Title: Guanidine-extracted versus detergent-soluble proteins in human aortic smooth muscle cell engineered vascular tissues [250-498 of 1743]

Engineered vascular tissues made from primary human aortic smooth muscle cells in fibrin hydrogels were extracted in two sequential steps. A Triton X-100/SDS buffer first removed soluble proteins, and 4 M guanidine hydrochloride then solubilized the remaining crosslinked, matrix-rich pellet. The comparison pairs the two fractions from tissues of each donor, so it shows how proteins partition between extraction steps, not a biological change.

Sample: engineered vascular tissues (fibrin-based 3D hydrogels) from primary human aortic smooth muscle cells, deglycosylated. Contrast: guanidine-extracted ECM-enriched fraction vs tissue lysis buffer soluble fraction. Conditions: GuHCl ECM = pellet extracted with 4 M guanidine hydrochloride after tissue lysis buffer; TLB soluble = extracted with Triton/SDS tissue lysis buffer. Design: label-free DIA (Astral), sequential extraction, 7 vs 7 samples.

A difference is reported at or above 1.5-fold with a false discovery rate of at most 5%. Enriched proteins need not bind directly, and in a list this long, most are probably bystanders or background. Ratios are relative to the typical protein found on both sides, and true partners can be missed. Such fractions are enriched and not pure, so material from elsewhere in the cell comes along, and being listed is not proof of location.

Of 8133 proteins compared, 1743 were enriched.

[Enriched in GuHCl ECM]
Symbol	Protein name	Factor	Replicates agreeing	q
MATR3	Matrin-3	5.4x	7/7	1e-06
FAM83H	Protein FAM83H	5.4x	7/7	9e-06
BRD1	Bromodomain-containing protein 1	5.4x	7/7	4e-06
PUM3	Pumilio homolog 3	5.4x	7/7	9e-07
ATR	Serine/threonine-protein kinase ATR	5.4x	5/5	0.0008
SNRNP200	U5 small nuclear ribonucleoprotein 200 kDa helicase	5.4x	7/7	9e-06
ARID2	AT-rich interactive domain-containing protein 2	5.3x	7/7	8e-06
NONO	Non-POU domain-containing octamer-binding protein	5.3x	7/7	6e-05
MRPL14	Large ribosomal subunit protein uL14m	5.3x	7/7	5e-06
HNRNPC	Heterogeneous nuclear ribonucleoproteins C1/C2	5.3x	7/7	3e-05
WDR3	WD repeat-containing protein 3	5.3x	7/7	3e-06
MTA2	Metastasis-associated protein MTA2	5.3x	7/7	2e-06
EHMT1	Histone-lysine N-methyltransferase EHMT1	5.3x	7/7	3e-05
CD5L	CD5 antigen-like	5.2x	7/7	2e-05
NFRKB	Nuclear factor related to kappa-B-binding protein	5.2x	6/6	5e-05
SUDS3	Sin3 histone deacetylase corepressor complex component SDS3	5.2x	7/7	4e-06
POLR1E	DNA-directed RNA polymerase I subunit RPA49	5.2x	7/7	1e-05
RREB1	Ras-responsive element-binding protein 1	5.2x	7/7	6e-05
GATAD2A	Transcriptional repressor p66-alpha	5.2x	7/7	2e-05
EZH1	Histone-lysine N-methyltransferase EZH1	5.2x	5/6	0.02
BUD23	18S rRNA (guanine-N(7))-methyltransferase	5.2x	5/5	0.007
RAD21	Double-strand-break repair protein rad21 homolog	5.2x	7/7	9e-06
SMARCA5	SWI/SNF-related matrix-associated actin-dependent regulator of chromatin subfamily A member 5	5.1x	7/7	4e-07
SMCHD1	Structural maintenance of chromosomes flexible hinge domain-containing protein 1	5.1x	7/7	7e-07
C4BPA	C4b-binding protein alpha chain	5.1x	7/7	7e-06
MYO5A	Unconventional myosin-Va	5.1x	7/7	0.0004
DPF2	Zinc finger protein ubi-d4	5.1x	7/7	8e-05
DDX21	Nucleolar RNA helicase 2	5.1x	7/7	1e-06
POGZ	Pogo transposable element with ZNF domain	5.1x	7/7	5e-05
BRD9	Bromodomain-containing protein 9	5.1x	7/7	1e-05
ELN	Elastin	5.1x	4/4	0.0004
DDX10	Probable ATP-dependent RNA helicase DDX10	5.1x	7/7	0.0002
ADARB1	Double-stranded RNA-specific editase 1	5.1x	3/3	0.002
MSL2	E3 ubiquitin-protein ligase MSL2	5x	7/7	0.0001
ZNF106	Zinc finger protein 106	5x	2/2	0.03
ING5	Inhibitor of growth protein 5	5x	2/2	0.03
TUBB1	Tubulin beta-1 chain	5x	7/7	1e-05
GSE1	Genetic suppressor element 1	5x	6/6	0.001
COL5A3	Collagen alpha-3(V) chain	5x	6/6	0.002
FAM135A	Protein FAM135A	5x	6/6	2e-05
NUP153	Nuclear pore complex protein Nup153	5x	7/7	0.0001
HNRNPU	Heterogeneous nuclear ribonucleoprotein U	5x	7/7	2e-05
MBD2	Methyl-CpG-binding domain protein 2	5x	7/7	0.0001
H1-2	Histone H1.2	5x	7/7	0.0006
SAP130	Histone deacetylase complex subunit SAP130	5x	7/7	7e-05
GTF3C2	General transcription factor 3C polypeptide 2	5x	7/7	2e-06
DDX52	Probable ATP-dependent RNA helicase DDX52	4.9x	7/7	3e-06
RNPS1	RNA-binding protein with serine-rich domain 1	4.9x	7/7	0.0001
INTS12	Integrator complex subunit 12	4.9x	7/7	2e-05
ZC3H8	Zinc finger CCCH domain-containing protein 8	4.9x	4/4	0.002
SCLT1	Sodium channel and clathrin linker 1	4.9x	3/3	0.004
CPN1	Carboxypeptidase N catalytic chain	4.9x	6/6	7e-05
CENPB	Major centromere autoantigen B	4.9x	7/7	1e-05
SUZ12	Polycomb protein SUZ12	4.9x	7/7	8e-05
SMC6	Structural maintenance of chromosomes protein 6	4.9x	7/7	8e-05
HIC1	Hypermethylated in cancer 1 protein	4.9x	2/2	0.01
NOP58	Nucleolar protein 58	4.9x	7/7	7e-06
KMT2A	Histone-lysine N-methyltransferase 2A	4.9x	6/6	9e-05
SRSF3	Serine/arginine-rich splicing factor 3	4.9x	7/7	3e-05
CHD3	Chromodomain-helicase-DNA-binding protein 3	4.8x	7/7	1e-05
RSL24D1	Probable ribosome biogenesis protein RLP24	4.8x	7/7	0.0005
PRPF40A	Pre-mRNA-processing factor 40 homolog A	4.8x	7/7	2e-05
PCGF1	Polycomb group RING finger protein 1	4.8x	5/5	0.0005
CENPV	Centromere protein V	4.8x	7/7	0.0001
SRSF9	Serine/arginine-rich splicing factor 9	4.8x	7/7	0.0004
RBM14	RNA-binding protein 14	4.8x	7/7	6e-05
CBX8	Chromobox protein homolog 8	4.8x	6/6	0.0004
RNF6	E3 ubiquitin-protein ligase RNF6	4.8x	3/3	0.01
CXXC1	CXXC-type zinc finger protein 1	4.8x	7/7	1e-05
RELN	Reelin	4.8x	6/6	1e-05
DNTTIP1	Deoxynucleotidyltransferase terminal-interacting protein 1	4.8x	7/7	5e-06
ZNF629	Zinc finger protein 629	4.8x	7/7	4e-06
METRNL	Meteorin-like protein	4.8x	5/5	0.002
UTP6	U3 small nucleolar RNA-associated protein 6 homolog	4.8x	7/7	0.0002
SMC3	Structural maintenance of chromosomes protein 3	4.7x	7/7	4e-06
PODNL1	Podocan-like protein 1	4.7x	4/4	0.001
SINHCAF	SIN3-HDAC complex-associated factor	4.7x	3/3	0.03
ZNF616	Zinc finger protein 616	4.7x	4/4	0.03
FMOD	Fibromodulin	4.7x	6/7	0.002
EP400	E1A-binding protein p400	4.7x	5/5	0.0006
KDM5A	Lysine-specific demethylase 5A	4.7x	7/7	0.0002
PINX1	PIN2/TERF1-interacting telomerase inhibitor 1	4.7x	4/4	0.002
ZEB2	Zinc finger E-box-binding homeobox 2	4.7x	7/7	0.0001
TNFSF10	Tumor necrosis factor ligand superfamily member 10	4.7x	2/2	0.03
RAD50	DNA repair protein RAD50	4.7x	7/7	5e-05
TNXB	Tenascin-X	4.7x	6/6	6e-05
HNRNPR	Heterogeneous nuclear ribonucleoprotein R	4.7x	7/7	1e-05
SERPINA4	Kallistatin	4.6x	7/7	0.0004
BAZ1A	Bromodomain adjacent to zinc finger domain protein 1A	4.6x	7/7	0.0002
HTRA1	Serine protease HTRA1	4.6x	7/7	2e-05
SRSF10	Serine/arginine-rich splicing factor 10	4.6x	7/7	2e-05
RBBP6	E3 ubiquitin-protein ligase RBBP6	4.6x	7/7	9e-05
ZNF592	Zinc finger protein 592	4.6x	5/5	0.0004
RBM25	RNA-binding protein 25	4.6x	7/7	3e-05
CWC25	Pre-mRNA-splicing factor CWC25 homolog	4.6x	5/5	0.005
ZNF146	Zinc finger protein OZF	4.6x	4/4	0.003
FJX1	Four-jointed box protein 1	4.6x	5/5	9e-05
DHX33	ATP-dependent RNA helicase DHX33	4.5x	7/7	2e-05
AHDC1	Transcription factor Gibbin	4.5x	7/7	6e-05
SETD2	Histone-lysine N-methyltransferase SETD2	4.5x	7/7	5e-05
EXOSC10	Exosome complex component 10	4.5x	7/7	3e-06
MTA3	Metastasis-associated protein MTA3	4.5x	7/7	1e-06
PAK1IP1	p21-activated protein kinase-interacting protein 1	4.5x	7/7	0.0003
ZFC3H1	Zinc finger C3H1 domain-containing protein	4.5x	7/7	4e-05
TMOD3	Tropomodulin-3	4.5x	7/7	0.0004
HNRNPUL2	Heterogeneous nuclear ribonucleoprotein U-like protein 2	4.5x	7/7	2e-06
SMARCD1	SWI/SNF-related matrix-associated actin-dependent regulator of chromatin subfamily D member 1	4.5x	7/7	5e-05
TSHZ3	Teashirt homolog 3	4.5x	5/5	0.002
ZHX1	Zinc fingers and homeoboxes protein 1	4.5x	7/7	8e-05
TP53BP1	TP53-binding protein 1	4.4x	7/7	4e-06
N4BP2L2	NEDD4-binding protein 2-like 2	4.4x	4/4	0.002
KAT6B	Histone acetyltransferase KAT6B	4.4x	7/7	0.0002
ZNF827	Zinc finger protein 827	4.4x	7/7	0.0002
PRDM2	PR domain zinc finger protein 2	4.4x	5/5	0.002
COIL	Coilin	4.4x	7/7	1e-05
ARID1A	AT-rich interactive domain-containing protein 1A	4.4x	7/7	4e-05
ZNF14	Zinc finger protein 14	4.4x	2/2	0.02
L3MBTL2	Lethal(3)malignant brain tumor-like protein 2	4.4x	5/5	0.0005
PHF20L1	PHD finger protein 20-like protein 1	4.4x	6/6	2e-05
ZBTB17	Zinc finger and BTB domain-containing protein 17	4.3x	3/3	0.008
PCGF6	Polycomb group RING finger protein 6	4.3x	5/5	0.0003
NOL11	Nucleolar protein 11	4.3x	7/7	3e-05
SYNM	Synemin	4.3x	7/7	0.0009
RALY	RNA-binding protein Raly	4.3x	7/7	3e-05
RBM7	RNA-binding protein 7	4.3x	7/7	0.0003
DCLK2	Serine/threonine-protein kinase DCLK2	4.3x	2/2	0.03
LIPG	Endothelial lipase	4.3x	5/5	2e-05
DGCR8	Microprocessor complex subunit DGCR8	4.3x	7/7	5e-05
URB2	Unhealthy ribosome biogenesis protein 2 homolog	4.3x	7/7	0.0008
HNRNPA3	Heterogeneous nuclear ribonucleoprotein A3	4.3x	7/7	2e-05
PRPF38A	Pre-mRNA-splicing factor 38A	4.3x	7/7	4e-05
A0A0J9YY99	Ig-like domain-containing protein	4.3x	7/7	0.0006
WIZ	Protein Wiz	4.3x	7/7	5e-05
ARID1B	AT-rich interactive domain-containing protein 1B	4.3x	7/7	1e-05
SETX	Probable helicase senataxin	4.3x	7/7	7e-06
BLTP3A	Bridge-like lipid transfer protein family member 3A	4.3x	7/7	0.002
RPS15	Small ribosomal subunit protein uS19	4.3x	7/7	3e-06
MMP11	Stromelysin-3	4.2x	4/5	0.008
VWA1	von Willebrand factor A domain-containing protein 1	4.2x	6/7	0.002
ISG20L2	Interferon-stimulated 20 kDa exonuclease-like 2	4.2x	7/7	0.0005
GLYR1	Cytokine-like nuclear factor N-PAC	4.2x	7/7	4e-06
ITLN1	Intelectin-1	4.2x	2/2	0.01
CCDC61	Centrosomal protein CCDC61	4.2x	7/7	2e-05
UTP23	rRNA-processing protein UTP23 homolog	4.2x	7/7	6e-05
MED12	Mediator of RNA polymerase II transcription subunit 12	4.2x	7/7	0.0002
KDM2B	Lysine-specific demethylase 2B	4.2x	6/6	6e-05
RBM19	Probable RNA-binding protein 19	4.2x	7/7	4e-05
WDR43	WD repeat-containing protein 43	4.2x	7/7	6e-05
ZFR	Zinc finger RNA-binding protein	4.2x	7/7	2e-05
RACGAP1	Rac GTPase-activating protein 1	4.2x	6/6	0.0002
ZNF22	Zinc finger protein 22	4.2x	6/6	0.0007
MMRN1	Multimerin-1	4.2x	3/3	0.009
BICRA	BRD4-interacting chromatin-remodeling complex-associated protein	4.2x	2/2	0.04
PHF12	PHD finger protein 12	4.2x	2/2	0.02
MFAP2	Microfibrillar-associated protein 2	4.1x	7/7	9e-06
RRS1	Ribosome biogenesis regulatory protein homolog	4.1x	7/7	7e-05
YJU2B	Probable splicing factor YJU2B	4.1x	6/6	0.0002
POLR1C	DNA-directed RNA polymerases I and III subunit RPAC1	4.1x	7/7	7e-06
OSBPL7	Oxysterol-binding protein-related protein 7	4.1x	3/3	0.006
CILP	Cartilage intermediate layer protein 1	4.1x	3/3	0.02
RPL37	Large ribosomal subunit protein eL37	4.1x	6/6	5e-05
ZBTB43	Zinc finger and BTB domain-containing protein 43	4.1x	4/4	0.0009
RBMX2	RNA-binding motif protein, X-linked 2	4.1x	7/7	0.0004
EHMT2	Histone-lysine N-methyltransferase EHMT2	4.1x	7/7	5e-05
ABLIM3	Actin-binding LIM protein 3	4.1x	7/7	2e-05
BRMS1L	Breast cancer metastasis-suppressor 1-like protein	4.1x	5/5	0.01
SPOUT1	28S rRNA (uridine-N(3))-methyltransferase	4x	7/7	4e-06
KANSL1	KAT8 regulatory NSL complex subunit 1	4x	6/6	0.001
EGR2	E3 SUMO-protein ligase EGR2	4x	5/5	0.0008
INTS8	Integrator complex subunit 8	4x	6/7	0.005
RRP12	RRP12-like protein	4x	7/7	5e-05
RBM34	RNA-binding protein 34	4x	7/7	0.0003
NDP	Norrin	4x	3/3	0.01
DECR2	Peroxisomal 2,4-dienoyl-CoA reductase [(3E)-enoyl-CoA-producing]	4x	7/7	2e-07
TRA2B	Transformer-2 protein homolog beta	4x	7/7	0.0001
ABT1	Activator of basal transcription 1	4x	7/7	0.0002
NOP53	Ribosome biogenesis protein NOP53	4x	7/7	0.0005
MPRIP	Myosin phosphatase Rho-interacting protein	4x	7/7	3e-05
ZNF48	Zinc finger protein 48	4x	2/2	0.03
COL4A6	Collagen alpha-6(IV) chain	4x	6/7	0.007
U2SURP	U2 snRNP-associated SURP motif-containing protein	4x	7/7	0.0002
INA	Alpha-internexin	4x	4/4	0.01
COL22A1	Collagen alpha-1(XXII) chain	4x	6/7	0.009
ANKRD12	Ankyrin repeat domain-containing protein 12	4x	3/3	0.009
MIB2	E3 ubiquitin-protein ligase MIB2	3.9x	7/7	7e-06
USP36	Ubiquitin carboxyl-terminal hydrolase 36	3.9x	4/4	0.002
PRR14	Proline-rich protein 14	3.9x	7/7	2e-05
DBT	Lipoamide acyltransferase component of branched-chain alpha-keto acid dehydrogenase complex, mitochondrial	3.9x	7/7	0.0002
DDX49	Probable ATP-dependent RNA helicase DDX49	3.9x	7/7	1e-05
FGL1	Fibrinogen-like protein 1	3.9x	7/7	2e-05
NOP2	28S rRNA (cytosine(4447)-C(5))-methyltransferase	3.9x	7/7	6e-05
ZNF280C	Zinc finger protein 280C	3.9x	4/4	0.009
DUSP11	RNA/RNP complex-1-interacting phosphatase	3.9x	6/6	1e-05
HMGA1	High mobility group protein HMG-I/HMG-Y	3.9x	7/7	0.0002
GDF6	Growth/differentiation factor 6	3.9x	5/5	0.006
MRPS12	Small ribosomal subunit protein uS12m	3.9x	7/7	1e-06
SRSF1	Serine/arginine-rich splicing factor 1	3.9x	7/7	0.0003
WDR33	pre-mRNA 3' end processing protein WDR33	3.9x	7/7	0.0003
MYO1D	Unconventional myosin-Id	3.8x	7/7	0.0001
SMC5	Structural maintenance of chromosomes protein 5	3.8x	7/7	2e-05
PES1	Pescadillo homolog	3.8x	7/7	1e-05
ADNP	Activity-dependent neuroprotector homeobox protein	3.8x	7/7	2e-06
POLR2C	DNA-directed RNA polymerase II subunit RPB3	3.8x	7/7	4e-06
ZNF362	Zinc finger protein 362	3.8x	7/7	0.0001
NOC3L	Nucleolar complex protein 3 homolog	3.8x	7/7	1e-05
SP2	Transcription factor Sp2	3.8x	7/7	0.0001
AHCTF1	Protein ELYS	3.8x	7/7	2e-06
POM121C	Nuclear envelope pore membrane protein POM 121C	3.8x	7/7	8e-06
TOP2B	DNA topoisomerase 2-beta	3.8x	7/7	5e-07
CWF19L2	CWF19-like protein 2	3.8x	5/5	0.002
GTF3C5	General transcription factor 3C polypeptide 5	3.8x	7/7	2e-05
SAFB2	Scaffold attachment factor B2	3.8x	7/7	0.001
FGL2	Fibroleukin	3.8x	7/7	4e-06
CCDC137	Coiled-coil domain-containing protein 137	3.8x	6/6	0.002
UBN1	Ubinuclein-1	3.8x	7/7	0.002
NFIL3	Nuclear factor interleukin-3-regulated protein	3.8x	5/5	0.002
SPTY2D1	Protein SPT2 homolog	3.8x	6/6	0.0004
CCNL1	Cyclin-L1	3.7x	7/7	9e-05
INS	Insulin	3.7x	7/7	2e-05
PRDM10	PR domain zinc finger protein 10	3.7x	3/3	0.006
ZNF217	Zinc finger protein 217	3.7x	3/3	0.01
TAF9B	Transcription initiation factor TFIID subunit 9B	3.7x	6/7	0.002
UBR5	E3 ubiquitin-protein ligase UBR5	3.7x	7/7	0.0001
SENP7	Sentrin-specific protease 7	3.7x	6/6	0.001
MECP2	Methyl-CpG-binding protein 2	3.7x	7/7	0.0003
GAR1	H/ACA ribonucleoprotein complex subunit 1	3.7x	7/7	2e-05
CEP78	Centrosomal protein of 78 kDa	3.7x	2/2	0.03
CWC22	Pre-mRNA-splicing factor CWC22 homolog	3.7x	7/7	2e-05
SFPQ	Splicing factor, proline- and glutamine-rich	3.7x	7/7	0.002
TSKU	Tsukushi	3.7x	6/7	0.002
CHD4	Chromodomain-helicase-DNA-binding protein 4	3.7x	7/7	2e-06
RPL26L1	Ribosomal protein uL24-like	3.7x	6/6	0.0001
C4BPB	C4b-binding protein beta chain	3.7x	6/6	0.0002
IMP4	U3 small nucleolar ribonucleoprotein protein IMP4	3.7x	7/7	1e-05
SVIL	Supervillin	3.7x	7/7	1e-05
SRSF7	Serine/arginine-rich splicing factor 7	3.7x	7/7	0.0002
CLK2	Dual specificity protein kinase CLK2	3.7x	5/5	0.005
CEP250	Centrosome-associated protein CEP250	3.6x	7/7	0.0003
VEZF1	Vascular endothelial zinc finger 1	3.6x	7/7	4e-06
REST	RE1-silencing transcription factor	3.6x	3/3	0.01
TRIM27	Zinc finger protein RFP	3.6x	5/5	0.005
C19orf47	Uncharacterized protein C19orf47	3.6x	7/7	0.0002
DHX9	ATP-dependent RNA helicase A	3.6x	7/7	5e-05
ADAMTSL1	ADAMTS-like protein 1	3.6x	7/7	0.0001
KCTD18	BTB/POZ domain-containing protein KCTD18	3.6x	7/7	0.0007
SRSF4	Serine/arginine-rich splicing factor 4	3.6x	7/7	0.0002
CEBPZ	CCAAT/enhancer-binding protein zeta	3.6x	7/7	2e-05
MYO1B	Unconventional myosin-Ib	3.6x	7/7	0.0003
ZNF646	Zinc finger protein 646	3.6x	5/5	0.006